== PTK7 (Protein tyrosine kinase 7 (inactive)), Sus scrofa [F1RRN0] ==

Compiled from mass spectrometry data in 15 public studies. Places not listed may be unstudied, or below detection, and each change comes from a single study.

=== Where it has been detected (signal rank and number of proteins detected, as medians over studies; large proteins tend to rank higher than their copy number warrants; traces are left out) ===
- anterior pituitary cells — rank 450 of 6400 (1 study)
- endometrium — rank 980 of 5100 (1 study)
- pancreatic ductal organoids — rank 1200 of 8300 (1 study)
- breast — rank 860 of 2200 (1 study)
- blood plasma — rank 680 of 1000 (1 study)
- lung — rank 1400 of 4200 (2 studies, 1000 to 1700)
- lung — rank 1800 of 4600 (1 study)
- granulosa cells — rank 2000 of 3700 (2 studies, 1300 to 2800)
- lung lower lobe — rank 1900 of 3200 (1 study)
- lung upper lobe — rank 1900 of 2900 (1 study)
- pancreas — rank 3400 of 6500 (2 studies, 2700 to 4100)
- caudate nucleus — rank 3200 of 5100 (1 study)
- longissimus dorsi muscle — rank 3200 of 5100 (1 study)